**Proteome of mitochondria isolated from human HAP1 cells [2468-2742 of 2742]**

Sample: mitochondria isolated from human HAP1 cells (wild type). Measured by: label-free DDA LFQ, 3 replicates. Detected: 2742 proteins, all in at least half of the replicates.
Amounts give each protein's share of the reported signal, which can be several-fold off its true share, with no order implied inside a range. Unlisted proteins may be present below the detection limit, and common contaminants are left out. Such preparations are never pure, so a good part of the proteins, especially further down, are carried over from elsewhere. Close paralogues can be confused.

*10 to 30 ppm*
ACIN1 – Apoptotic chromatin condensation inducer in the nucleus — annotated in: nucleus and nucleoplasm
ADD1 – Alpha-adducin — annotated in: cytoplasm and cytoskeleton
ADGRL2 – Adhesion G protein-coupled receptor L2 — annotated in: postsynaptic cell membrane
ADSS2 – Adenylosuccinate synthetase isozyme 2 — annotated in: cytoplasm and mitochondrion
AFDN – Afadin — annotated in: cell junction and adherens junction
AHCTF1 – Protein ELYS — annotated in: cytoplasm and nucleus
AHCYL1/AHCYL2 – S-adenosylhomocysteine hydrolase-like protein 1 — annotated in: endoplasmic reticulum and cytoplasm
ARFGAP1 – ADP-ribosylation factor GTPase-activating protein 1 — annotated in: cytoplasm and Golgi
ARHGAP35 – Rho GTPase-activating protein 35 — annotated in: cytoplasm and cytoskeleton
ARHGAP8 – Rho GTPase-activating protein 8
ARID1A – AT-rich interactive domain-containing protein 1A — annotated in: nucleus
ASRGL1 – Isoaspartyl peptidase/L-asparaginase — annotated in: cytoplasm
ATXN2 – Ataxin-2 — annotated in: cytoplasm
BAIAP2L1 – BAR/IMD domain-containing adapter protein 2-like 1 — annotated in: cytoplasm and cytoskeleton
BAZ1A – Bromodomain adjacent to zinc finger domain protein 1A — annotated in: nucleus
BCAP29 – B-cell receptor-associated protein 29 — annotated in: endoplasmic reticulum
BRD3 – Bromodomain-containing protein 3 — annotated in: nucleus and chromosome
CACNA2D1 – Voltage-dependent calcium channel subunit alpha-2/delta-1 — annotated in: membrane and cell membrane
CCAR2 – Cell cycle and apoptosis regulator protein 2 — annotated in: nucleus and cytoplasm
CELF1 – CUGBP Elav-like family member 1 — annotated in: nucleus and cytoplasm
CETN3 – Centrin-3 — annotated in: cytoplasm and cytoskeleton
CHST14 – Carbohydrate sulfotransferase 14 — annotated in: Golgi
CLGN – Calmegin — annotated in: endoplasmic reticulum
CLINT1 – Clathrin interactor 1 — annotated in: cytoplasm and perinuclear region
COBLL1 – Cordon-bleu protein-like 1
CSK – Tyrosine-protein kinase CSK — annotated in: cytoplasm and cell membrane
CSNK2A2 – Casein kinase II subunit alpha' — annotated in: nucleus and cytoplasm
CSTF3 – Cleavage stimulation factor subunit 3 — annotated in: nucleus
CTDSP1 – Carboxy-terminal domain RNA polymerase II polypeptide A small phosphatase 1 — annotated in: nucleus
CUX1 – Protein CASP — annotated in: Golgi
DBNL – Drebrin-like protein — annotated in: cytoplasm and cytoskeleton
DCLK1 – Serine/threonine-protein kinase DCLK1
DDX24 – ATP-dependent RNA helicase DDX24 — annotated in: cytoplasm and nucleus
DDX47 – Probable ATP-dependent RNA helicase DDX47 — annotated in: nucleus and nucleolus
DDX56 – Probable ATP-dependent RNA helicase DDX56 — annotated in: nucleus and nucleolus
DHX36 – ATP-dependent DNA/RNA helicase DHX36 — annotated in: nucleus and cytoplasm
DIMT1 – Dimethyladenosine transferase — annotated in: nucleus and nucleoplasm
DIS3 – Exosome complex exonuclease RRP44 — annotated in: cytoplasm and nucleus
DMAC2L – ATP synthase subunit s, mitochondrial — annotated in: mitochondrion
DNM1L – Dynamin-1-like protein — annotated in: cytoplasm and cytosol
DTNB – Dystrobrevin beta — annotated in: cytoplasm and postsynaptic density
DUS2 – tRNA-dihydrouridine(20) synthase [NAD(P)+]-like — annotated in: cytoplasm and endoplasmic reticulum
ECPAS – Proteasome adapter and scaffold protein ECM29 — annotated in: endoplasmic reticulum and endosome
EFHD2 – EF-hand domain-containing protein D2 — annotated in: membrane raft
EIF4E – Eukaryotic translation initiation factor 4E — annotated in: cytoplasm and p-body
ELOA – Elongin-A — annotated in: nucleus
ELP1 – Elongator complex protein 1 — annotated in: cytoplasm and nucleus
EMG1 – Ribosomal RNA small subunit methyltransferase NEP1 — annotated in: nucleus and nucleolus
ENO2 – Gamma-enolase — annotated in: cytoplasm and cell membrane
ENOPH1 – Enolase-phosphatase E1 — annotated in: cytoplasm and nucleus
EPHA3 – Ephrin type-A receptor 3 — annotated in: cell membrane and secreted
ERBIN – Erbin — annotated in: cell junction and hemidesmosome
EXOC4 – Exocyst complex component 4 — annotated in: midbody and midbody ring
EXOSC10 – Exosome complex component 10 — annotated in: cytoplasm and nucleus
FAF1 – FAS-associated factor 1 — annotated in: nucleus
FAM8A1 – Protein FAM8A1 — annotated in: membrane
FERMT2 – Fermitin family homolog 2 — annotated in: cytoplasm and cell cortex
FGFR1/FGFR3 – Fibroblast growth factor receptor 1 — annotated in: cell membrane and nucleus
FLII – Protein flightless-1 homolog — annotated in: nucleus and cytoplasm
FNDC3B – Fibronectin type III domain-containing protein 3B — annotated in: membrane
FPGS – Folylpolyglutamate synthase, mitochondrial — annotated in: mitochondrion and cytoplasm
GEMIN4 – Gem-associated protein 4 — annotated in: cytoplasm and nucleus
GGCT – Gamma-glutamylcyclotransferase
GHDC – GH3 domain-containing protein — annotated in: endoplasmic reticulum and nucleus
GOLGA5 – Golgin subfamily A member 5 — annotated in: Golgi
GRAMD1A – Protein Aster-A — annotated in: endoplasmic reticulum and cell membrane
GSK3A – Glycogen synthase kinase-3 alpha
GSTZ1 – Maleylacetoacetate isomerase — annotated in: cytoplasm
GTF3C1 – General transcription factor 3C polypeptide 1 — annotated in: nucleus
GTF3C2 – General transcription factor 3C polypeptide 2 — annotated in: nucleus
HGH1 – Protein HGH1 homolog
HINT1 – Adenosine 5'-monophosphoramidase HINT1 — annotated in: cytoplasm and nucleus
HLTF – Helicase-like transcription factor — annotated in: cytoplasm and nucleus
HP1BP3 – Heterochromatin protein 1-binding protein 3 — annotated in: nucleus and chromosome
HPF1 – Histone PARylation factor 1 — annotated in: chromosome and nucleus
IMMP2L – Mitochondrial inner membrane protease subunit 2 — annotated in: mitochondrion
IMPA1 – Inositol monophosphatase 1 — annotated in: cytoplasm
INSR – Insulin receptor — annotated in: cell membrane and late endosome
IPO4 – Importin-4 — annotated in: cytoplasm and nucleus
ITPA – Inosine triphosphate pyrophosphatase — annotated in: cytoplasm
KDM1A – Lysine-specific histone demethylase 1A — annotated in: nucleus and chromosome
KIF1A – Kinesin-like protein KIF1A — annotated in: cytoplasm and cytoskeleton
KIF2A – Kinesin-like protein KIF2A — annotated in: cytoplasm and cytoskeleton
KIFBP – KIF-binding protein — annotated in: cytoplasm and cytoskeleton
KPNA3 – Importin subunit alpha-4 — annotated in: cytoplasm and nucleus
KPNA6/KPNA5 – Importin subunit alpha-7
LAMA5 – Laminin subunit alpha-5 — annotated in: secreted and extracellular space
LARP4B – La-related protein 4B — annotated in: cytoplasm and cytosol
LGALSL – Galectin-related protein
LIG1 – DNA ligase 1 — annotated in: nucleus
LIMA1 – LIM domain and actin-binding protein 1 — annotated in: cytoplasm and cell junction
LUC7L3 – Luc7-like protein 3 — annotated in: nucleus
LYPLA2 – Acyl-protein thioesterase 2 — annotated in: cytoplasm
MAP7D1 – MAP7 domain-containing protein 1 — annotated in: cytoplasm and cytoskeleton
MCOLN1 – Mucolipin-1 — annotated in: late endosome membrane and lysosome
MCTS1/MCTS2 – Malignant T-cell-amplified sequence 1 — annotated in: cytoplasm
MGRN1 – E3 ubiquitin-protein ligase MGRN1 — annotated in: early endosome and cytoplasm
MSH2 – DNA mismatch repair protein Msh2 — annotated in: nucleus and chromosome
MYO18A – Unconventional myosin-XVIIIa — annotated in: Golgi and cytoplasm
NAA25 – N-alpha-acetyltransferase 25, NatB auxiliary subunit — annotated in: cytoplasm
NAPG – Gamma-soluble NSF attachment protein — annotated in: membrane and Golgi
NMD3 – 60S ribosomal export protein NMD3 — annotated in: cytoplasm and nucleus
NOL9 – Polynucleotide 5'-hydroxyl-kinase NOL9 — annotated in: nucleus and nucleolus
NSUN3 – tRNA (cytosine(34)-C(5))-methyltransferase, mitochondrial — annotated in: mitochondrion
NUP50 – Nuclear pore complex protein Nup50 — annotated in: nucleus and nuclear pore complex
NUTF2 – Nuclear transport factor 2 — annotated in: cytoplasm and cytosol
OGT – UDP-N-acetylglucosamine--peptide N-acetylglucosaminyltransferase 110 kDa subunit — annotated in: nucleus and cytoplasm
ORC2 – Origin recognition complex subunit 2 — annotated in: nucleus
ORC4 – Origin recognition complex subunit 4 — annotated in: nucleus
PALS1 – Protein PALS1 — annotated in: Golgi and cell membrane
PAWR – PRKC apoptosis WT1 regulator protein — annotated in: cytoplasm and nucleus
PBX1 – Pre-B-cell leukemia transcription factor 1 — annotated in: nucleus
PDLIM1 – PDZ and LIM domain protein 1 — annotated in: cytoplasm and cytoskeleton
PEX5 – Peroxisomal targeting signal 1 receptor — annotated in: cytoplasm and cytosol
PFKL – ATP-dependent 6-phosphofructokinase, liver type — annotated in: cytoplasm
PGLS – 6-phosphogluconolactonase — annotated in: cytoplasm
PGS1 – CDP-diacylglycerol--glycerol-3-phosphate 3-phosphatidyltransferase, mitochondrial — annotated in: mitochondrion
PHIP – PH-interacting protein — annotated in: nucleus
PI4KA – Phosphatidylinositol 4-kinase alpha — annotated in: cytoplasm and cell membrane
PKP2 – Plakophilin-2 — annotated in: nucleus and cell junction
PKP4 – Plakophilin-4 — annotated in: cell junction and desmosome
PLAA – Phospholipase A-2-activating protein — annotated in: nucleus and cytoplasm
PLCB3 – 1-phosphatidylinositol 4,5-bisphosphate phosphodiesterase beta-3 — annotated in: cytoplasm and membrane
POLDIP3 – Polymerase delta-interacting protein 3 — annotated in: nucleus and cytoplasm
POLR1C – DNA-directed RNA polymerases I and III subunit RPAC1 — annotated in: nucleus and nucleolus
POLR1G – DNA-directed RNA polymerase I subunit RPA34 — annotated in: nucleus and nucleolus
POM121C/POMZP3/POM121 – Nuclear envelope pore membrane protein POM 121C — annotated in: nucleus and nuclear pore complex
POP1 – Ribonucleases P/MRP protein subunit POP1 — annotated in: nucleus and nucleolus
PPFIA1 – Liprin-alpha-1 — annotated in: cytoplasm and cell cortex
PPM1G – Protein phosphatase 1G — annotated in: cytoplasm and membrane
PPTC7 – Protein phosphatase PTC7 homolog — annotated in: mitochondrion
PQBP1 – Polyglutamine-binding protein 1 — annotated in: nucleus and cytoplasmic granule
PRKACA – cAMP-dependent protein kinase catalytic subunit alpha — annotated in: cytoplasm and cell membrane
PTPN2 – Tyrosine-protein phosphatase non-receptor type 2 — annotated in: endoplasmic reticulum and nucleus
PTPN23 – Tyrosine-protein phosphatase non-receptor type 23 — annotated in: nucleus and cytoplasm
PTPRA – Receptor-type tyrosine-protein phosphatase alpha — annotated in: cell membrane and cell junction
PTPRS/PTPRD – Receptor-type tyrosine-protein phosphatase S — annotated in: cell membrane and cell projection
PURA – Transcriptional activator protein Pur-alpha — annotated in: nucleus
RAB33B/RAB33A – Ras-related protein Rab-33B — annotated in: Golgi and preautophagosomal structure membrane
RAD23A – UV excision repair protein RAD23 homolog A — annotated in: nucleus
RAD50 – DNA repair protein RAD50 — annotated in: nucleus and chromosome
RALY – RNA-binding protein Raly — annotated in: nucleus
RANBP6 – Ran-binding protein 6 — annotated in: cytoplasm and nucleus
RBM12 – RNA-binding protein 12 — annotated in: nucleus
RBM26 – RNA-binding protein 26
RCOR1 – REST corepressor 1 — annotated in: nucleus
RELL1 – RELT-like protein 1 — annotated in: cell membrane
RFC3 – Replication factor C subunit 3 — annotated in: nucleus
ROBO1 – Roundabout homolog 1 — annotated in: cell membrane and cell projection
RPUSD4 – Pseudouridylate synthase RPUSD4, mitochondrial — annotated in: mitochondrion and nucleus
RRAS – Ras-related protein R-Ras — annotated in: cell membrane
SCYL2 – SCY1-like protein 2 — annotated in: cytoplasmic vesicle and clathrin-coated vesicle
SF3B5 – Splicing factor 3B subunit 5 — annotated in: nucleus
SH3BGRL – Adapter SH3BGRL — annotated in: cytoplasm and cytosol
SLC35F6 – Solute carrier family 35 member F6 — annotated in: mitochondrion and lysosome
SLFN11 – Schlafen family member 11 — annotated in: nucleus and chromosome
SLITRK2 – SLIT and NTRK-like protein 2 — annotated in: membrane and cell membrane
SMARCC2 – SWI/SNF complex subunit SMARCC2 — annotated in: nucleus
SMARCD1 – SWI/SNF-related matrix-associated actin-dependent regulator of chromatin subfamily D member 1 — annotated in: nucleus
SMS – Spermine synthase
SNRNP40 – U5 small nuclear ribonucleoprotein 40 kDa protein — annotated in: nucleus
SP1 – Transcription factor Sp1 — annotated in: nucleus and cytoplasm
SPECC1L – Cytospin-A — annotated in: cytoplasm and cytoskeleton
SRRM1 – Serine/arginine repetitive matrix protein 1 — annotated in: nucleus
SUPT5H – Transcription elongation factor SPT5 — annotated in: nucleus
SWAP70 – Switch-associated protein 70 — annotated in: cytoplasm and cell membrane
SYAP1 – Synapse-associated protein 1 — annotated in: cytoplasm and perinuclear region
TAF15 – TATA-binding protein-associated factor 2N — annotated in: nucleus and cytoplasm
TAFAZZIN – Tafazzin — annotated in: mitochondrion and cytoplasm
TBC1D10B – TBC1 domain family member 10B — annotated in: cytoplasm and cell membrane
TBCB – Tubulin-folding cofactor B — annotated in: cytoplasm and cytoskeleton
TCEA1 – Transcription elongation factor A protein 1 — annotated in: nucleus
THRAP3 – Thyroid hormone receptor-associated protein 3 — annotated in: nucleus and nucleoplasm
TMEM106B – Transmembrane protein 106B — annotated in: late endosome membrane and lysosome
TRIR – Telomerase RNA component interacting RNase
TSR1 – Pre-rRNA-processing protein TSR1 homolog — annotated in: nucleus and nucleolus
TTF2 – Transcription termination factor 2 — annotated in: cytoplasm and nucleus
TUBA4A – Tubulin alpha-4A chain — annotated in: cytoplasm and cytoskeleton
UBE2J1 – Ubiquitin-conjugating enzyme E2 J1 — annotated in: endoplasmic reticulum
UBE2M – NEDD8-conjugating enzyme Ubc12
UBL4A – Ubiquitin-like protein 4A — annotated in: cytoplasm and cytosol
UBXN1 – UBX domain-containing protein 1 — annotated in: cytoplasm
USP19 – Ubiquitin carboxyl-terminal hydrolase 19 — annotated in: endoplasmic reticulum
VAV2 – Guanine nucleotide exchange factor VAV2
VPS37B – Vacuolar protein sorting-associated protein 37B — annotated in: late endosome membrane
VPS51 – Vacuolar protein sorting-associated protein 51 homolog — annotated in: Golgi and recycling endosome
ZC3H11A – Zinc finger CCCH domain-containing protein 11A — annotated in: nucleus
ZFAND5 – AN1-type zinc finger protein 5 — annotated in: cytoplasm
ZFR – Zinc finger RNA-binding protein — annotated in: nucleus and cytoplasm
ZNF326 – DBIRD complex subunit ZNF326 — annotated in: nucleus
ZNF622 – Cytoplasmic 60S subunit biogenesis factor ZNF622 — annotated in: cytoplasm and nucleus
ZNF638 – Zinc finger protein 638 — annotated in: nucleus
ZRANB2 – Zinc finger Ran-binding domain-containing protein 2 — annotated in: nucleus

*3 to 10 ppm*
ACBD3 – Golgi resident protein GCP60 — annotated in: Golgi and mitochondrion
AFG1L – AFG1-like ATPase — annotated in: mitochondrion
AGO2 – Protein argonaute-2 — annotated in: cytoplasm and p-body
AGRN – Agrin — annotated in: secreted and extracellular space
AIP – AH receptor-interacting protein — annotated in: cytoplasm
AMFR – E3 ubiquitin-protein ligase AMFR — annotated in: endoplasmic reticulum
ANKRD17 – Ankyrin repeat domain-containing protein 17 — annotated in: cytoplasm and nucleus
BAZ2A – Bromodomain adjacent to zinc finger domain protein 2A — annotated in: nucleus and nucleolus
BLVRB – Flavin reductase (NADPH) — annotated in: cytoplasm
BPTF – Nucleosome-remodeling factor subunit BPTF — annotated in: cytoplasm and nucleus
BUB1B – Mitotic checkpoint serine/threonine-protein kinase BUB1 beta — annotated in: cytoplasm and nucleus
CAPN2 – Calpain-2 catalytic subunit — annotated in: cytoplasm and cell membrane
CDC42BPB – Serine/threonine-protein kinase MRCK beta — annotated in: cytoplasm and cell membrane
CHD7 – Chromodomain-helicase-DNA-binding protein 7 — annotated in: nucleus and nucleolus
CIAO2B – Cytosolic iron-sulfur assembly component 2B — annotated in: nucleus and cytoplasm
CSNK1G2/CSNK1G3 – Casein kinase I isoform gamma-2 — annotated in: cytoplasm and cell cortex
DCTN1 – Dynactin subunit 1 — annotated in: cytoplasm and cytoskeleton
DDX46 – Probable ATP-dependent RNA helicase DDX46 — annotated in: nucleus and cajal body
DMAP1 – DNA methyltransferase 1-associated protein 1 — annotated in: nucleus and cytoplasm
EDC4 – Enhancer of mRNA-decapping protein 4 — annotated in: cytoplasm and p-body
EIF2B2 – Translation initiation factor eIF2B subunit beta — annotated in: cytoplasm and cytosol
EIF2B5 – Translation initiation factor eIF2B subunit epsilon — annotated in: cytoplasm and cytosol
EIF4E2 – Eukaryotic translation initiation factor 4E type 2 — annotated in: cytoplasm and p-body
ELOVL6 – Very long chain fatty acid elongase 6 — annotated in: endoplasmic reticulum
EPS15 – Epidermal growth factor receptor substrate 15 — annotated in: cytoplasm and cell membrane
EXOC5 – Exocyst complex component 5 — annotated in: cytoplasm and midbody
EXOSC2 – Exosome complex component RRP4 — annotated in: cytoplasm and nucleus
GBF1 – Golgi-specific brefeldin A-resistance guanine nucleotide exchange factor 1 — annotated in: Golgi and endoplasmic reticulum
GOLM1 – Golgi membrane protein 1 — annotated in: Golgi
GORASP2 – Golgi reassembly-stacking protein 2 — annotated in: Golgi and endoplasmic reticulum
GYS1 – Glycogen [starch] synthase, muscle
HAUS6 – HAUS augmin-like complex subunit 6 — annotated in: cytoplasm and cytoskeleton
HBS1L – HBS1-like protein — annotated in: cytoplasm
HERC2 – E3 ubiquitin-protein ligase HERC2 — annotated in: cytoplasm and cytoskeleton
IL17RA – Interleukin-17 receptor A — annotated in: cell membrane and secreted
IPO9 – Importin-9 — annotated in: cytoplasm and nucleus
KLC2 – Kinesin light chain 2 — annotated in: cytoplasm and cytoskeleton
LGALS8 – Galectin-8 — annotated in: cytoplasmic vesicle and cytoplasm
LPP – Lipoma-preferred partner — annotated in: nucleus and cytoplasm
LTN1 – E3 ubiquitin-protein ligase listerin — annotated in: cytoplasm and cytosol
MSH3 – DNA mismatch repair protein Msh3
MTA1 – Metastasis-associated protein MTA1 — annotated in: nucleus and cytoplasm
MTG2 – Mitochondrial ribosome-associated GTPase 2 — annotated in: mitochondrion
NIBAN2 – Protein Niban 2 — annotated in: cytoplasm and cytosol
NUF2 – Kinetochore protein Nuf2 — annotated in: nucleus and chromosome
NXN – Nucleoredoxin — annotated in: cytoplasm and cytosol
PDP2 – [Pyruvate dehydrogenase [acetyl-transferring]]-phosphatase 2, mitochondrial — annotated in: mitochondrion
PEX1 – Peroxisomal ATPase PEX1 — annotated in: cytoplasm and cytosol
PGM1 – Phosphoglucomutase-1 — annotated in: cytoplasm
PHF14 – PHD finger protein 14 — annotated in: nucleus and chromosome
POLD1 – DNA polymerase delta catalytic subunit — annotated in: nucleus
POLR2A – DNA-directed RNA polymerase II subunit RPB1 — annotated in: nucleus and cytoplasm
PPID – Peptidyl-prolyl cis-trans isomerase D — annotated in: cytoplasm and nucleus
PPIH – Peptidyl-prolyl cis-trans isomerase H — annotated in: nucleus and cytoplasm
PPP1R12A – Protein phosphatase 1 regulatory subunit 12A — annotated in: cytoplasm and cytoskeleton
PPP1R7 – Protein phosphatase 1 regulatory subunit 7 — annotated in: nucleus
PPP2R5D – Serine/threonine-protein phosphatase 2A 56 kDa regulatory subunit delta isoform — annotated in: cytoplasm and nucleus
RAB3GAP1 – Rab3 GTPase-activating protein catalytic subunit — annotated in: cytoplasm and endoplasmic reticulum
RAI14 – Ankycorbin — annotated in: cytoplasm and cytoskeleton
RIC8A – Chaperone Ric-8A — annotated in: cytoplasm and cell cortex
RRP1 – Ribosomal RNA processing protein 1 homolog A — annotated in: nucleus and nucleolus
SAPCD2 – Suppressor APC domain-containing protein 2 — annotated in: cytoplasm and nucleus
SCML2 – Sex comb on midleg-like protein 2 — annotated in: nucleus
SNX1 – Sorting nexin-1 — annotated in: endosome membrane and Golgi
SPAG9 – C-Jun-amino-terminal kinase-interacting protein 4 — annotated in: cytoplasm and perinuclear region
STIM2 – Stromal interaction molecule 2 — annotated in: endoplasmic reticulum
STRN3 – Striatin-3 — annotated in: cytoplasm and membrane
TAOK1 – Serine/threonine-protein kinase TAO1 — annotated in: cytoplasm
TCF25 – Ribosome quality control complex subunit TCF25 — annotated in: nucleus and cytoplasm
TJP2 – Tight junction protein 2 — annotated in: cell junction and adherens junction
TNKS1BP1 – 182 kDa tankyrase-1-binding protein — annotated in: nucleus and cytoplasm
TNS3 – Tensin-3 — annotated in: cell junction and focal adhesion
UBE2O – (E3-independent) E2 ubiquitin-conjugating enzyme — annotated in: cytoplasm and nucleus
UBR4 – E3 ubiquitin-protein ligase UBR4 — annotated in: cytoplasm and cytoskeleton
UCHL3 – Ubiquitin carboxyl-terminal hydrolase isozyme L3 — annotated in: cytoplasm
UNC45A – Protein unc-45 homolog A — annotated in: cytoplasm and perinuclear region
UTP4 – U3 small nucleolar RNA-associated protein 4 homolog — annotated in: nucleus and nucleolus
VANGL2 – Vang-like protein 2 — annotated in: cell membrane
XPO5 – Exportin-5 — annotated in: nucleus and cytoplasm
XRCC1 – DNA repair protein XRCC1 — annotated in: nucleus and chromosome

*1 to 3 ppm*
UBA6 – Ubiquitin-like modifier-activating enzyme 6
ZNF598 – E3 ubiquitin-protein ligase ZNF598